## Dynactin subunit 2 (DCTN2), Oryctolagus cuniculus [G1T0Y9]

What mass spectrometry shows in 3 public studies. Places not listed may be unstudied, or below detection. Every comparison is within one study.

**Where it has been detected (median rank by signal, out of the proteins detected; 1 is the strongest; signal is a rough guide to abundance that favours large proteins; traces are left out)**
* heart left ventricle: #580 of 4300 (1 study)
* seminal plasma: #270 of 390 (1 study)

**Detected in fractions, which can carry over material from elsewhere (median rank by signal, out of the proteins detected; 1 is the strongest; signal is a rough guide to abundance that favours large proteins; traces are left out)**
* brain, extracellular vesicles: #93 of 1600 (1 study)
* sperm, membranes: #110 of 680 (1 study)